# ftcd, Formimidoyltransferase-cyclodeaminase in Danio rerio [A0A8M1PIL2]

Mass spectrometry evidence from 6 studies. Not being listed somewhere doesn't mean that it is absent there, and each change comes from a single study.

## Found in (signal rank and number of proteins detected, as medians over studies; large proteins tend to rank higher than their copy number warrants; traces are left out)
- liver  no. 110 of 3000 (2 studies, 48 to 180)
- larva  no. 1700 of 6000 (1 study)
- embryo  no. 1500 of 4600 (2 studies, 1100 to 1900)
- larval trunk  no. 2700 of 6800 (1 study)

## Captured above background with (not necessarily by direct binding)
- BONCAT (DBCO-agarose click) pull-downs from whole zebrafish larvae; AHA-labeled (4 mM, 48 h) vs unlabeled control: 7.2-fold (n=3)